PF3D7_1013300 Uncharacterized protein, Plasmodium falciparum

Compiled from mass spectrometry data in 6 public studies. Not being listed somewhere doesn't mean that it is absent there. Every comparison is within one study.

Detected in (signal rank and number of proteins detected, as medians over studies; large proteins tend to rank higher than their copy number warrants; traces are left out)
- gametocytes | no. 220 of 4300 (1 study)
- cultured cells | no. 400 of 3500 (3 studies, 220 to 500)
- asexual blood stage (Plasmodium falciparum with Homo sapiens) | no. 930 of 5900 (1 study)
- cultured cells (Plasmodium falciparum with Homo sapiens) | no. 720 of 2500 (1 study)
- stage V gametocytes | no. 930 of 2300 (1 study)